Title: NDUFB4 (Complex I-B15) in Gallus gallus [R4GJH2]

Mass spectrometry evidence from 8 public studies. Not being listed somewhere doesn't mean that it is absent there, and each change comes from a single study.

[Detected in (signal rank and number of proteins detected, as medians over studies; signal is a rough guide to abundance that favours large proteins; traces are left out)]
- liver  rank 460 of 5300 (1 study)
- midbrain  rank 990 of 5800 (1 study)
- brain  rank 1400 of 6300 (1 study)
- chondrogenic micromass culture  rank 1900 of 5900 (1 study)
- DT40 cells  rank 2900 of 5100 (2 studies, 2800 to 3100)

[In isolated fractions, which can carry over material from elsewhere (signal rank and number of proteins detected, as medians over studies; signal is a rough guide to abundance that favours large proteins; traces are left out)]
- pectoralis major muscle, sarcoplasmic reticulum  rank 390 of 1700 (1 study)

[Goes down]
- day 6 vs day 1 of chondrogenic culture — chondrogenic micromass cultures from chicken embryonic limb bud chondroprogenitor cells — 4.9x (n=3)

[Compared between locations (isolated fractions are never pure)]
- migrasomes (trypsin) vs cell body — Gallus gallus embryo cells — 2.4x higher (n=2)